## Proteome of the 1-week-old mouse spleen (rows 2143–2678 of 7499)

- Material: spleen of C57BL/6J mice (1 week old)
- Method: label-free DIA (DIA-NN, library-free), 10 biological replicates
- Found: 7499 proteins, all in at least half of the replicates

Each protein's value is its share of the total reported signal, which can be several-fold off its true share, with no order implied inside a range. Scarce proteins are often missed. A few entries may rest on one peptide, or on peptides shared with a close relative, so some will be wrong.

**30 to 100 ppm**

| symbol | protein |
| --- | --- |
| Add3 | Gamma-adducin |
| Adi1 | Acireductone dioxygenase |
| Ahctf1 | Protein ELYS |
| Akap8 | A-kinase anchor protein 8 |
| Akr1c6 | Estradiol 17 beta-dehydrogenase 5 |
| Aldh16a1 | Aldehyde dehydrogenase family 16 member A1 |
| Apmap | Adipocyte plasma membrane-associated protein |
| Arid1a | AT-rich interactive domain-containing protein 1A |
| Asah1 | Acid ceramidase |
| Atp1b2 | Sodium/potassium-transporting ATPase subunit beta-2 |
| Atp6v1c1 | V-type proton ATPase subunit C 1 |
| Atxn10 | Ataxin-10 |
| Baz1a | Bromodomain adjacent to zinc finger domain protein 1A |
| Bccip | BRCA2 and CDKN1A-interacting protein |
| Brd4 | Bromodomain-containing protein 4 |
| Brk1 | Protein BRICK1 |
| Bsn | Protein bassoon |
| C4b | Complement C4-B |
| Camk2d | Calcium/calmodulin-dependent protein kinase type II subunit delta |
| Chaf1a | Chromatin assembly factor 1 subunit A |
| Chid1 | Chitinase domain-containing protein 1 |
| Ciapin1 | Anamorsin |
| Cisd2 | CDGSH iron-sulfur domain-containing protein 2 |
| Cmtr1 | Cap-specific mRNA (nucleoside-2'-O-)-methyltransferase 1 |
| Cnot1 | CCR4-NOT transcription complex subunit 1 |
| Cnot3 | CCR4-NOT transcription complex subunit 3 |
| Cops7a | COP9 signalosome complex subunit 7a |
| Crk | Adapter molecule crk |
| Cryl1 | Lambda-crystallin homolog |
| Cul3 | Cullin-3 |
| Cux1 | Homeobox protein cut-like 1 |
| Cyba | Cytochrome b-245 light chain |
| Dctn1 | Dynactin subunit 1 |
| Dctn3 | Dynactin subunit 3 |
| Ddx18 | ATP-dependent RNA helicase DDX18 |
| Ddx56 | Probable ATP-dependent RNA helicase DDX56 |
| Dis3 | Exosome complex exonuclease RRP44 |
| Dnajc10 | DnaJ homolog subfamily C member 10 |
| Dnajc3 | DnaJ homolog subfamily C member 3 |
| Dync1li2 | Cytoplasmic dynein 1 light intermediate chain 2 |
| Ehd2 | EH domain-containing protein 2 |
| Eif1a | Eukaryotic translation initiation factor 1A |
| Eif2b3 | Eukaryotic translation initiation factor 2B, subunit 3 |
| Exosc8 | Exosome complex component RRP43 |
| Exosc9 | Exosome complex component RRP45 |
| F13a1 | Coagulation factor XIII A chain |
| Faf2 | FAS-associated factor 2 |
| Fam107b | Protein FAM107B |
| Fermt2 | Fermitin family homolog 2 |
| Fkbp15 | FK506-binding protein 15 |
| Frk | Tyrosine-protein kinase FRK |
| Gda | Guanine deaminase |
| Get4 | Golgi to ER traffic protein 4 homolog |
| Gm5591 | Predicted gene 5591 |
| Gmfg | Glia maturation factor gamma |
| Gmip | GEM-interacting protein |
| Gmppb | Mannose-1-phosphate guanylyltransferase catalytic subunit beta |
| Gng2 | Guanine nucleotide-binding protein G(I)/G(S)/G(O) subunit gamma-2 |
| Gnl3 | Guanine nucleotide-binding protein-like 3 |
| Gorasp2 | Golgi reassembly-stacking protein 2 |
| Gtpbp4 | GTP-binding protein 4 |
| Hip1 | Huntingtin-interacting protein 1 |
| Hip1r | Huntingtin-interacting protein 1-related protein |
| Hmox2 | Heme oxygenase 2 |
| Idi1 | Isopentenyl-diphosphate Delta-isomerase 1 |
| Ifi35 | Interferon-induced 35 kDa protein homolog |
| Igkc | Immunoglobulin kappa constant |
| Impdh1 | Inosine-5'-monophosphate dehydrogenase 1 |
| Inpp5d | Phosphatidylinositol 3,4,5-trisphosphate 5-phosphatase 1 |
| Krt1 | Keratin, type II cytoskeletal 1 |
| Limd2 | LIM domain-containing protein 2 |
| Lipa | Lysosomal acid lipase/cholesteryl ester hydrolase |
| Luc7l | Putative RNA-binding protein Luc7-like 1 |
| Mcam | Cell surface glycoprotein MUC18 |
| Mdc1 | Mediator of DNA damage checkpoint protein 1 |
| Mecr | Enoyl-[acyl-carrier-protein] reductase, mitochondrial |
| Mfsd10 | Major facilitator superfamily domain-containing protein 10 |
| Mien1 | Migration and invasion enhancer 1 |
| Mon2 | Protein MON2 homolog |
| Mt2 | Metallothionein-2 |
| Myo18a | Unconventional myosin-XVIIIa |
| Naa25 | N-alpha-acetyltransferase 25, NatB auxiliary subunit |
| Nampt | Nicotinamide phosphoribosyltransferase |
| Napsa | Napsin-A |
| Ncf1 | Neutrophil cytosol factor 1 |
| Ndufab1 | Acyl carrier protein, mitochondrial |
| Nfu1 | NFU1 iron-sulfur cluster scaffold homolog, mitochondrial |
| Nhlrc2 | NHL repeat-containing protein 2 |
| Nip7 | 60S ribosome subunit biogenesis protein NIP7 homolog |
| Nrm | Nurim |
| Nudcd1 | NudC domain-containing protein 1 |
| Nudt4 | Diphosphoinositol polyphosphate phosphohydrolase 2 |
| Nup107 | Nuclear pore complex protein Nup107 |
| Nup133 | Nuclear pore complex protein Nup133 |
| Nup160 | Nuclear pore complex protein Nup160 |
| Nup35 | Nucleoporin NUP35 |
| Nup37 | Nucleoporin Nup37 |
| Nup54 | Nuclear pore complex protein Nup54 |
| Nup58 | Nucleoporin p58/p45 |
| Nxt1 | NTF2-related export protein 1 |
| Oga | Protein O-GlcNAcase |
| P3h1 | Prolyl 3-hydroxylase 1 |
| Paip1 | Polyadenylate-binding protein-interacting protein 1 |
| Pelp1 | Proline-, glutamic acid- and leucine-rich protein 1 |
| Pip4k2c | Phosphatidylinositol 5-phosphate 4-kinase type-2 gamma |
| Pnkp | Bifunctional polynucleotide phosphatase/kinase |
| Pnpt1 | Polyribonucleotide nucleotidyltransferase 1, mitochondrial |
| Poldip3 | Polymerase delta-interacting protein 3 |
| Ppig | Peptidyl-prolyl cis-trans isomerase G |
| Ppm1a | Protein phosphatase 1A |
| Ppp1r9b | Neurabin-2 |
| Ppp2r5c | Serine/threonine-protein phosphatase 2A 56 kDa regulatory subunit gamma isoform |
| Ppp2r5d | Serine/threonine-protein phosphatase 2A 56 kDa regulatory subunit |
| Ppp4c | Serine/threonine-protein phosphatase 4 catalytic subunit |
| Prorsd1 | Prolyl-tRNA synthetase associated domain-containing protein 1 |
| Prpf38b | Pre-mRNA-splicing factor 38B |
| Ptgs1 | Prostaglandin G/H synthase 1 |
| Ptpn11 | Tyrosine-protein phosphatase non-receptor type 11 |
| Ptprs | Receptor-type tyrosine-protein phosphatase S |
| Ptrh2 | Peptidyl-tRNA hydrolase 2, mitochondrial |
| Pura | Transcriptional activator protein Pur-alpha |
| Rcn1 | Reticulocalbin-1 |
| Rfk | Riboflavin kinase |
| Scaf8 | SR-related and CTD-associated factor 8 |
| Scrn3 | Secernin-3 |
| Seh1l | Nucleoporin SEH1 |
| Sfxn3 | Sideroflexin-3 |
| Shq1 | Protein SHQ1 homolog |
| Slc25a24 | Mitochondrial adenyl nucleotide antiporter SLC25A24 |
| Smad2 | Mothers against decapentaplegic homolog 2 |
| Smarcd2 | SWI/SNF-related matrix-associated actin-dependent regulator of chromatin subfamily D member 2 |
| Stbd1 | Starch-binding domain-containing protein 1 |
| Stx12 | Syntaxin-12 |
| Sypl1 | Synaptophysin-like protein 1 |
| Tfam | Transcription factor A, mitochondrial |
| Tgfb1i1 | Transforming growth factor beta-1-induced transcript 1 protein |
| Thoc3 | THO complex subunit 3 |
| Tmem43 | Transmembrane protein 43 |
| Tmx2 | Thioredoxin-related transmembrane protein 2 |
| Tomm5 | Mitochondrial import receptor subunit TOM5 homolog |
| Tpd52 | Tumor protein D52 |
| Trmt2a | tRNA (uracil-5-)-methyltransferase homolog A |
| Trnt1 | CCA tRNA nucleotidyltransferase 1, mitochondrial |
| Tsc22d1 | TSC22 domain family protein 1 |
| Tspan8 | Tetraspanin-8 |
| Ubap2 | Ubiquitin-associated protein 2 |
| Ube2e3 | Ubiquitin-conjugating enzyme E2 E3 |
| Ube2h | Ubiquitin-conjugating enzyme E2 H |
| Ube2r2 | Ubiquitin-conjugating enzyme E2 R2 |
| Ubqln2 | Ubiquilin-2 |
| Wdr26 | WD repeat-containing protein 26 |
| Wdr82 | WD repeat-containing protein 82 |

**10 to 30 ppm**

| gene name | description |
| --- | --- |
| Aak1 | AP2-associated protein kinase 1 |
| Abcb7 | Iron-sulfur clusters transporter ABCB7, mitochondrial |
| Abi1 | Abl interactor 1 |
| Acot13 | Acyl-coenzyme A thioesterase 13 |
| Acot8 | Acyl-coenzyme A thioesterase 8 |
| Acot9 | Acyl-coenzyme A thioesterase 9, mitochondrial |
| Acp2 | Lysosomal acid phosphatase |
| Acsf2 | Medium-chain acyl-CoA ligase ACSF2, mitochondrial |
| Acsl5 | Long-chain-fatty-acid--CoA ligase 5 |
| Acss2 | Acetyl-coenzyme A synthetase, cytoplasmic |
| Actl6b | Actin-like protein 6B |
| Agfg2 | Arf-GAP domain and FG repeat-containing protein 2 |
| Agk | Acylglycerol kinase, mitochondrial |
| Akr7a2 | Aflatoxin B1 aldehyde reductase member 2 |
| Alcam | CD166 antigen |
| Amdhd2 | N-acetylglucosamine-6-phosphate deacetylase |
| Ampd2 | AMP deaminase 2 |
| Anapc2 | Anaphase-promoting complex subunit 2 |
| Ankrd13a | Ankyrin repeat domain-containing protein 13A |
| Ankrd17 | Ankyrin repeat domain-containing protein 17 |
| Ap1s1 | AP-1 complex subunit sigma-1A |
| Ap3m2 | AP-3 complex subunit mu-2 |
| Apoo | MICOS complex subunit Mic26 |
| Apool | MICOS complex subunit Mic27 |
| Arap1 | Arf-GAP with Rho-GAP domain, ANK repeat and PH domain-containing protein 1 |
| Arhgef12 | Rho guanine nucleotide exchange factor 12 |
| Arhgef2 | Rho guanine nucleotide exchange factor 2 |
| Arl3 | ADP-ribosylation factor-like protein 3 |
| Arl8a | ADP-ribosylation factor-like protein 8A |
| Asl | Argininosuccinate lyase |
| Atad1 | Outer mitochondrial transmembrane helix translocase |
| Atad5 | ATPase family AAA domain-containing protein 5 |
| Atp2b1 | Plasma membrane calcium-transporting ATPase 1 |
| Atp6v0a1 | V-type proton ATPase 116 kDa subunit a 1 |
| Atp6v1d | V-type proton ATPase subunit D |
| Atp6v1h | V-type proton ATPase subunit H |
| Atrip | ATR-interacting protein |
| Babam1 | BRISC and BRCA1-A complex member 1 |
| Babam2 | BRISC and BRCA1-A complex member 2 |
| BC034090 | cDNA sequence BC034090 |
| Bcl2l1 | Bcl-2-like protein 1 |
| Bid | BH3-interacting domain death agonist |
| Bop1 | Ribosome biogenesis protein BOP1 |
| Bri3bp | BRI3-binding protein |
| Btaf1 | B-TFIID TATA-box-binding protein-associated factor 1 |
| Btbd8 | BTB/POZ domain-containing protein 8 |
| Btn1a1 | Butyrophilin subfamily 1 member A1 |
| Casp7 | Caspase-7 |
| Casp8 | Caspase-8 |
| Cbfb | Core-binding factor subunit beta |
| Ccdc47 | PAT complex subunit CCDC47 |
| Ccdc6 | Coiled-coil domain-containing protein 6 |
| Cd2ap | CD2-associated protein |
| Cd37 | Leukocyte antigen CD37 |
| Cd74 | H-2 class II histocompatibility antigen gamma chain |
| Cdc123 | Translation initiation factor eIF2 assembly protein |
| Cdk4 | Cyclin-dependent kinase 4 |
| Cenpa | Histone H3-like centromeric protein A |
| Cenpe | Centromere-associated protein E |
| Cetn1 | Centrin-1 |
| Chmp1b1 | Charged multivesicular body protein 1B1 |
| Chordc1 | Cysteine and histidine-rich domain-containing protein 1 |
| Clasp1 | CLIP-associating protein 1 |
| Clcn5 | H(+)/Cl(-) exchange transporter 5 |
| Clybl | Citramalyl-CoA lyase, mitochondrial |
| Cmbl | Carboxymethylenebutenolidase homolog |
| Cnpy4 | Protein canopy homolog 4 |
| Coa3 | Cytochrome c oxidase assembly factor 3 homolog, mitochondrial |
| Copg2 | Coatomer subunit gamma-2 |
| Cpped1 | Serine/threonine-protein phosphatase CPPED1 |
| Cpsf2 | Cleavage and polyadenylation specificity factor subunit 2 |
| Cpt2 | Carnitine O-palmitoyltransferase 2, mitochondrial |
| Crnkl1 | Crooked neck-like protein 1 |
| Csta2 | 2010005H15Rik protein |
| Cstf3 | Cleavage stimulation factor subunit 3 |
| Ctcf | Transcriptional repressor CTCF |
| Ctdp1 | RNA polymerase II subunit A C-terminal domain phosphatase |
| Ctnnb1 | Catenin beta-1 |
| Cul2 | Cullin-2 |
| Czib | CXXC motif containing zinc binding protein |
| Dcc | Netrin receptor DCC |
| Dctn6 | Dynactin subunit 6 |
| Ddah1 | N(G),N(G)-dimethylarginine dimethylaminohydrolase 1 |
| Ddx47 | Probable ATP-dependent RNA helicase DDX47 |
| Dera | Deoxyribose-phosphate aldolase |
| Diaph1 | Protein diaphanous homolog 1 |
| Dlg1 | Disks large homolog 1 |
| Dnaja3 | DnaJ homolog subfamily A member 3, mitochondrial |
| Dnajb6 | DnaJ homolog subfamily B member 6 |
| Dok1 | Docking protein 1 |
| Dsp | Desmoplakin |
| Dynlt1 | Dynein light chain Tctex-type 1 |
| E2f4 | Transcription factor E2F4 |
| Ebna1bp2 | Probable rRNA-processing protein EBP2 |
| Eif2b4 | Translation initiation factor eIF2B subunit delta |
| Elac2 | Zinc phosphodiesterase ELAC protein 2 |
| Elmo1 | Engulfment and cell motility protein 1 |
| Elp1 | Elongator complex protein 1 |
| Elp2 | Elongator complex protein 2 |
| Emc1 | ER membrane protein complex subunit 1 |
| Emc2 | ER membrane protein complex subunit 2 |
| Emc8 | ER membrane protein complex subunit 8 |
| Emg1 | Ribosomal RNA small subunit methyltransferase NEP1 |
| Eng | Endoglin |
| Epb41l3 | Band 4.1-like protein 3 |
| Epn1 | Epsin-1 |
| Ermap | Erythroid membrane-associated protein |
| Ermp1 | Endoplasmic reticulum metallopeptidase 1 |
| Ero1a | ERO1-like protein alpha |
| Exosc6 | Exosome complex component MTR3 |
| Fam136a | Protein FAM136A |
| Fam241a | Uncharacterized protein FAM241A |
| Fam98a | Protein FAM98A |
| Fcer1g | High affinity immunoglobulin epsilon receptor subunit gamma |
| Fdps | Farnesyl pyrophosphate synthase |
| Fhod1 | FH1/FH2 domain-containing protein 1 |
| Flii | Protein flightless-1 homolog |
| Fnta | Protein farnesyltransferase/geranylgeranyltransferase type-1 subunit alpha |
| Ftsj3 | pre-rRNA 2'-O-ribose RNA methyltransferase FTSJ3 |
| Fxn | Frataxin, mitochondrial |
| Gabpa | GA-binding protein alpha chain |
| Gatad2b | Transcriptional repressor p66-beta |
| Gbp7 | Guanylate-binding protein 7 |
| Gcdh | Glutaryl-CoA dehydrogenase, mitochondrial |
| Gga1 | ADP-ribosylation factor-binding protein GGA1 |
| Ggt5 | Glutathione hydrolase 5 proenzyme |
| Ghitm | Growth hormone-inducible transmembrane protein |
| Git2 | ARF GTPase-activating protein GIT2 |
| Glb1 | Beta-galactosidase |
| Glipr2 | Golgi-associated plant pathogenesis-related protein 1 |
| Gltp | Glycolipid transfer protein |
| Glyr1 | Cytokine-like nuclear factor N-PAC |
| Gm10358 | Glyceraldehyde-3-phosphate dehydrogenase |
| Gna11 | Guanine nucleotide-binding protein subunit alpha-11 |
| Gng11 | Guanine nucleotide-binding protein G(I)/G(S)/G(O) subunit gamma-11 |
| Gp1bb | Platelet glycoprotein Ib beta chain |
| Grk2 | Beta-adrenergic receptor kinase 1 |
| Grm5 | Metabotropic glutamate receptor 5 |
| Grwd1 | Glutamate-rich WD repeat-containing protein 1 |
| Gsdmd | Gasdermin-D |
| Gsk3b | Glycogen synthase kinase-3 beta |
| Gtf2a1 | Transcription initiation factor IIA subunit 1 |
| Gtf2b | Transcription initiation factor IIB |
| Hdhd2 | Haloacid dehalogenase-like hydrolase domain-containing protein 2 |
| Heatr3 | HEAT repeat-containing protein 3 |
| Hells | Lymphocyte-specific helicase |
| Herc4 | Probable E3 ubiquitin-protein ligase HERC4 |
| Hibadh | 3-hydroxyisobutyrate dehydrogenase, mitochondrial |
| Hmgcs1 | Hydroxymethylglutaryl-CoA synthase, cytoplasmic |
| Hpf1 | Histone PARylation factor 1 |
| Hpx | Hemopexin |
| Htatsf1 | 17S U2 SnRNP complex component HTATSF1 |
| Hypk | Huntingtin-interacting protein K |
| Iah1 | Isoamyl acetate-hydrolyzing esterase 1 homolog |
| Igbp1 | Immunoglobulin-binding protein 1 |
| Igf2r | Cation-independent mannose-6-phosphate receptor |
| Igfbp7 | Insulin-like growth factor-binding protein 7 |
| Ikzf1 | DNA-binding protein Ikaros |
| Ilkap | Integrin-linked kinase-associated serine/threonine phosphatase 2C |
| Imp3 | U3 small nucleolar ribonucleoprotein protein IMP3 |
| Ints3 | Integrator complex subunit 3 |
| Ints7 | Integrator complex subunit 7 |
| Ipo4 | Importin-4 |
| Ipo9 | Importin-9 |
| Isoc2a | Isochorismatase domain-containing protein 2A |
| Isy1 | Pre-mRNA-splicing factor ISY1 homolog |
| Itga6 | Integrin alpha-6 |
| Itgam | Integrin alpha-M |
| Ivd | Isovaleryl-CoA dehydrogenase, mitochondrial |
| Jak1 | Tyrosine-protein kinase JAK1 |
| Kif19 | Kinesin-like protein KIF19 |
| Kng1 | Kininogen-1 |
| Kpna1 | Importin subunit alpha-5 |
| Krt78 | Keratin 78 |
| Ktn1 | Kinectin |
| Lama3 | Laminin subunit alpha-3 |
| Lamtor3 | Ragulator complex protein LAMTOR3 |
| Lamtor5 | Ragulator complex protein LAMTOR5 |
| Lancl2 | LanC-like protein 2 |
| Larp4b | La-related protein 4B |
| Lcmt1 | Leucine carboxyl methyltransferase 1 |
| Llgl2 | LLGL scribble cell polarity complex component 2 |
| Lpcat1 | Lysophosphatidylcholine acyltransferase 1 |
| Lrp1 | Prolow-density lipoprotein receptor-related protein 1 |
| Lrrc38 | Leucine-rich repeat-containing protein 38 |
| Ltbp2 | Latent-transforming growth factor beta-binding protein 2 |
| Maoa | Amine oxidase [flavin-containing] A |
| Map2k4 | Dual specificity mitogen-activated protein kinase kinase 4 |
| Mapk6 | Mitogen-activated protein kinase 6 |
| Mavs | Mitochondrial antiviral-signaling protein |
| Mbd2 | Methyl-CpG-binding domain protein 2 |
| Mbnl3 | Muscleblind-like protein 3 |
| Mcmbp | Mini-chromosome maintenance complex-binding protein |
| Minpp1 | Multiple inositol polyphosphate phosphatase 1 |
| Morf4l2 | Mortality factor 4-like protein 2 |
| Mpc2 | Mitochondrial pyruvate carrier 2 |
| Mrfap1 | MORF4 family-associated protein 1 |
| Mroh5 | Maestro heat-like repeat family member 5 |
| Mrpl18 | Large ribosomal subunit protein uL18m |
| Mrpl21 | Large ribosomal subunit protein bL21m |
| Mrpl50 | Large ribosomal subunit protein mL50 |
| Mrpl9 | Large ribosomal subunit protein bL9m |
| Mrps34 | Small ribosomal subunit protein mS34 |
| Mrps9 | Small ribosomal subunit protein uS9m |
| Mrrf | Ribosome-recycling factor, mitochondrial |
| Msra | Mitochondrial peptide methionine sulfoxide reductase |
| Mta1 | Metastasis-associated protein MTA1 |
| Mtch2 | Mitochondrial carrier homolog 2 |
| Mtnd1 | NADH-ubiquinone oxidoreductase chain 1 |
| Nacc2 | Nucleus accumbens-associated protein 2 |
| Nadk2 | NAD kinase 2, mitochondrial |
| Nae1 | NEDD8-activating enzyme E1 regulatory subunit |
| Nars2 | Asparaginyl-tRNA synthetase |
| Ncf2 | Neutrophil cytosol factor 2 |
| Nck1 | SH2/SH3 adapter protein Nck1 |
| Ncln | BOS complex subunit NCLN |
| Ncoa5 | Nuclear receptor coactivator 5 |
| Ndrg3 | Protein NDRG3 |
| Nenf | Neudesin |
| Nfs1 | Cysteine desulfurase |
| Nfyb | Nuclear transcription factor Y subunit beta |
| Nfyc | Nuclear transcription factor Y subunit gamma |
| Niban1 | Protein Niban 1 |
| Nid1 | Nidogen-1 |
| Nifk | MKI67 FHA domain-interacting nucleolar phosphoprotein |
| Nipbl | Nipped-B-like protein |
| Nnt | NAD(P) transhydrogenase, mitochondrial |
| Nomo1 | BOS complex subunit NOMO1 |
| Nqo1 | NAD(P)H dehydrogenase [quinone] 1 |
| Nqo2 | Ribosyldihydronicotinamide dehydrogenase [quinone] |
| Nudt16l1 | Tudor-interacting repair regulator protein |
| Nup188 | Nucleoporin NUP188 |
| Nup88 | Nuclear pore complex protein Nup88 |
| Nvl | Nuclear valosin-containing protein-like |
| Ogdhl | Oxoglutarate dehydrogenase (succinyl-transferring) |
| Opa1 | Dynamin-like GTPase OPA1, mitochondrial |
| Optn | Optineurin |
| Osbp | Oxysterol-binding protein 1 |
| Osbpl8 | Oxysterol-binding protein-related protein 8 |
| Pacs1 | Phosphofurin acidic cluster sorting protein 1 |
| Palld | Palladin |
| Parn | Poly(A)-specific ribonuclease PARN |
| Pcca | Propionyl-CoA carboxylase alpha chain, mitochondrial |
| Pdcl3 | Phosducin-like protein 3 |
| Pea15 | Astrocytic phosphoprotein PEA-15 |
| Pef1 | Peflin |
| Pes1 | Pescadillo homolog |
| Pfn3 | Profilin-3 |
| Pgam5 | Serine/threonine-protein phosphatase PGAM5, mitochondrial |
| Phox2b | Paired mesoderm homeobox protein 2B |
| Pip4k2a | Phosphatidylinositol 5-phosphate 4-kinase type-2 alpha |
| Pitpnb | Phosphatidylinositol transfer protein beta isoform |
| Pkn1 | Serine/threonine-protein kinase N1 |
| Plbd2 | Putative phospholipase B-like 2 |
| Plch1 | 1-phosphatidylinositol 4,5-bisphosphate phosphodiesterase eta-1 |
| Plk1 | Serine/threonine-protein kinase PLK1 |
| Plp2 | Proteolipid protein 2 |
| Pls3 | Plastin-3 |
| Pmpca | Mitochondrial-processing peptidase subunit alpha |
| Pnp2 | Purine nucleoside phosphorylase |
| Pold2 | DNA polymerase delta subunit 2 |
| Poldip2 | Polymerase delta-interacting protein 2 |
| Polr1c | DNA-directed RNA polymerases I and III subunit RPAC1 |
| Polr2c | DNA-directed RNA polymerase II subunit RPB3 |
| Polr2g | DNA-directed RNA polymerase II subunit RPB7 |
| Polr2h | DNA-directed RNA polymerases I, II, and III subunit RPABC3 |
| Polr2i | DNA-directed RNA polymerase II subunit RPB9 |
| Ppfibp1 | Liprin-beta-1 |
| Ppie | Peptidyl-prolyl cis-trans isomerase E |
| Ppp1r12a | Protein phosphatase 1 regulatory subunit 12A |
| Ppp1r8 | Nuclear inhibitor of protein phosphatase 1 |
| Ppp4r2 | Serine/threonine-protein phosphatase 4 regulatory subunit 2 |
| Ppp5c | Serine/threonine-protein phosphatase 5 |
| Ppwd1 | Peptidylprolyl isomerase domain and WD repeat-containing protein 1 |
| Prim1 | DNA primase small subunit |
| Prkab1 | 5'-AMP-activated protein kinase subunit beta-1 |
| Prkar2a | cAMP-dependent protein kinase type II-alpha regulatory subunit |
| Prpsap1 | Phosphoribosyl pyrophosphate synthase-associated protein 1 |
| Prrc1 | Protein PRRC1 |
| Psme3ip1 | PSME3-interacting protein |
| Psph | Phosphoserine phosphatase |
| Ptp4a1 | Protein tyrosine phosphatase type IVA 1 |
| Pum1 | Pumilio homolog 1 |
| Pwp1 | Periodic tryptophan protein 1 homolog |
| Rab3il1 | Guanine nucleotide exchange factor for Rab-3A |
| Rabggta | Geranylgeranyl transferase type-2 subunit alpha |
| Rabif | Guanine nucleotide exchange factor MSS4 |
| Rad18 | E3 ubiquitin-protein ligase RAD18 |
| Rad50 | DNA repair protein RAD50 |
| Rae1 | mRNA export factor |
| Rap1gds1 | Rap1 GTPase-GDP dissociation stimulator 1 |
| Rasgrp2 | RAS guanyl-releasing protein 2 |
| Rbbp9 | Serine hydrolase RBBP9 |
| Rbm22 | Pre-mRNA-splicing factor RBM22 |
| Rcor1 | REST corepressor 1 |
| Rcsd1 | CapZ-interacting protein |
| Recql5 | ATP-dependent DNA helicase Q5 |
| Rela | Transcription factor p65 |
| Rev1 | DNA repair protein REV1 |
| Rnf7 | RING-box protein 2 |
| Rock1 | Rho-associated protein kinase 1 |
| Rock2 | Rho-associated protein kinase 2 |
| Rps6kb1 | Ribosomal protein S6 kinase beta-1 |
| Rras2 | Ras-related protein R-Ras2 |
| Rrp12 | RRP12-like protein |
| Rrs1 | Ribosome biogenesis regulatory protein homolog |
| Rwdd1 | RWD domain-containing protein 1 |
| S100a10 | Protein S100-A10 |
| Scfd1 | Sec1 family domain-containing protein 1 |
| Scly | Selenocysteine lyase |
| Scpep1 | Retinoid-inducible serine carboxypeptidase |
| Setd3 | Actin-histidine N-methyltransferase |
| Sgpl1 | Sphingosine-1-phosphate lyase 1 |
| Sipa1 | Signal-induced proliferation-associated protein 1 |
| Slc25a1 | Tricarboxylate transport protein, mitochondrial |
| Slc25a20 | Mitochondrial carnitine/acylcarnitine carrier protein |
| Slc25a37 | Mitoferrin-1 |
| Slc38a5 | Sodium-coupled neutral amino acid transporter 5 |
| Slc40a1 | Ferroportin |
| Slc44a2 | Choline transporter-like protein 2 |
| Slfn5 | Schlafen family member 5 |
| Slmap | Sarcolemmal membrane-associated protein |
| Sms | Spermine synthase |
| Smurf1 | E3 ubiquitin-protein ligase SMURF1 |
| Snap29 | Synaptosomal-associated protein 29 |
| Spag7 | Sperm-associated antigen 7 |
| Spcs1 | Signal peptidase complex subunit 1 |
| Sphk1 | Sphingosine kinase 1 |
| Srpra | Signal recognition particle receptor subunit alpha |
| Srprb | Signal recognition particle receptor subunit beta |
| Ssr3 | Translocon-associated protein subunit gamma |
| Stim1 | Stromal interaction molecule 1 |
| Stk10 | Serine/threonine-protein kinase 10 |
| Stk11ip | Serine/threonine-protein kinase 11-interacting protein |
| Strbp | Spermatid perinuclear RNA-binding protein |
| Strn | Striatin |
| Stub1 | E3 ubiquitin-protein ligase CHIP |
| Stx7 | Syntaxin-7 |
| Syn2 | Synapsin-2 |
| Tal1 | T-cell acute lymphocytic leukemia protein 1 homolog |
| Tapt1 | Transmembrane anterior posterior transformation protein 1 |
| Tbce | Tubulin-specific chaperone E |
| Tgfbi | Transforming growth factor-beta-induced protein ig-h3 |
| Thoc1 | THO complex subunit 1 |
| Thoc2 | THO complex subunit 2 |
| Tiam1 | Rho guanine nucleotide exchange factor TIAM1 |
| Tm9sf4 | Transmembrane 9 superfamily member 4 |
| Tmed4 | Transmembrane emp24 domain-containing protein 4 |
| Tmem30a | Cell cycle control protein 50A |
| Tmod1 | Tropomodulin-1 |
| Tnpo3 | Transportin-3 |
| Tns3 | Tensin-3 |
| Trim25 | E3 ubiquitin/ISG15 ligase TRIM25 |
| Trip6 | Thyroid receptor-interacting protein 6 |
| Trir | Telomerase RNA component interacting RNase |
| Tsg101 | Tumor susceptibility gene 101 protein |
| Tsnax | Translin-associated protein X |
| Ttc1 | Tetratricopeptide repeat protein 1 |
| Uba3 | NEDD8-activating enzyme E1 catalytic subunit |
| Uba6 | Ubiquitin-like modifier-activating enzyme 6 |
| Ube2s | Ubiquitin-conjugating enzyme E2 S |
| Ube2v1 | Ubiquitin-conjugating enzyme E2 variant 1 |
| Uevld | Ubiquitin-conjugating enzyme E2 variant 3 |
| Ugp2 | UTP--glucose-1-phosphate uridylyltransferase |
| Usp10 | Ubiquitin carboxyl-terminal hydrolase 10 |
| Usp3 | Ubiquitin carboxyl-terminal hydrolase 3 |
| Utp4 | U3 small nucleolar RNA-associated protein 4 homolog |
| Vkorc1 | Vitamin K epoxide reductase complex subunit 1 |
| Vmp1 | Vacuole membrane protein 1 |
| Vps26b | Vacuolar protein sorting-associated protein 26B |
| Wapl | Wings apart-like protein homolog |
| Wdfy4 | WD repeat- and FYVE domain-containing protein 4 |
| Wdr18 | WD repeat-containing protein 18 |
| Wnk1 | Serine/threonine-protein kinase WNK1 |
| Xpo4 | Exportin-4 |
| Xpo5 | Exportin-5 |
| Xrcc6 | X-ray repair cross-complementing protein 6 |
| Ykt6 | Synaptobrevin homolog YKT6 |
| Ythdf3 | YTH domain-containing family protein 3 |
| Zfand6 | AN1-type zinc finger protein 6 |
| Zfp777 | Zinc finger protein 777 |
| Zfpm1 | Zinc finger protein ZFPM1 |
| Znrd2 | Protein ZNRD2 |
| Zpr1 | Zinc finger protein ZPR1 |